# Schizosaccharomyces pombe SPBC1711.12 – Dipeptidyl-peptidase 5

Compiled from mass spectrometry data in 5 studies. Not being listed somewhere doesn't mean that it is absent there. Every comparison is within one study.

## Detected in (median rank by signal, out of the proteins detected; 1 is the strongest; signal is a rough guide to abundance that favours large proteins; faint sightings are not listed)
• cultured cells | #1400 of 2400 (3 studies, 1200 to 1700)

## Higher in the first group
• Schizosaccharomyces pombe whole-cell lysates | phosphate-free medium for 4 h vs before starvation | 1.6×
• Schizosaccharomyces pombe whole-cell lysates | phosphate-free medium for 8 h vs before starvation | 2.8×
• Schizosaccharomyces pombe whole-cell lysates | phosphate-free medium for 12 h vs before starvation | 3.8×
• Schizosaccharomyces pombe whole-cell lysates | phosphate-free medium for 24 h vs before starvation | 5.3×
• culture medium of Schizosaccharomyces pombe cells grown in defined synthetic medium for 12 h | phosphate starvation for 12 h vs phosphate-replete medium | 3.1× (n=3)

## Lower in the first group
• fission yeast p41-nmt1:slp1 cells grown in EMM | thiamine (5 h, slp1 repression) vs 0 h | 2.5× (n=4)